== Cer 18:1;O2/22:2 ==

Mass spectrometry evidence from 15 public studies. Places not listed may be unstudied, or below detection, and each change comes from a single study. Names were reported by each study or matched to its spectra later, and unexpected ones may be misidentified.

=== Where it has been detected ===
  liver (Mus musculus)  4 studies
  blood plasma (Homo sapiens)  1 study
  esophagus (Homo sapiens)  1 study
  aortic valve (Homo sapiens)  1 study
  cecum (Mus musculus)  1 study
  cecum (Mus musculus with Bacteroides thetaiotaomicron)  1 study
  blood serum (Mus musculus)  1 study
  liver tumor (Mus musculus)  1 study
  lung (Mus musculus)  1 study
  cerebral cortex (Mus musculus)  1 study
  bone marrow-derived macrophages (Mus musculus)  1 study

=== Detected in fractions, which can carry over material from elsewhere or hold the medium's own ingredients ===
  SH-SY5Y cells, endolysosomes (Homo sapiens)  1 study
  heart, mitochondria (Mus musculus)  1 study

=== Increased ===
  tricuspid aortic valve tissue from female patients with fibro-calcific aortic valve disease; fibrotic vs mildly diseased section: 3.3x (n=6)
  tricuspid aortic valve tissue from female patients with fibro-calcific aortic valve disease; calcific vs mildly diseased section: 4.6x (n=6)
  tricuspid aortic valve tissue from male patients with fibro-calcific aortic valve disease; calcific vs mildly diseased section: 2.6x (n=8)
  bicuspid aortic valve tissue from female patients with fibro-calcific aortic valve disease; calcific vs mildly diseased section: 5.4x (n=4)
  bicuspid aortic valve tissue from male patients with fibro-calcific aortic valve disease; calcific vs mildly diseased section: 2x (n=4)
  esophageal biopsy tissue from patients; esophageal adenocarcinoma vs healthy normal esophagus: 3.8x (n=10)
  testis of 8-10 week old male C57BL/6J mice; Fads2 knockout vs wild type: 4.8x (n=3)

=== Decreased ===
  bone marrow-derived macrophages from mice; LPS plus IFNγ vs untreated: 1.8x (n=4)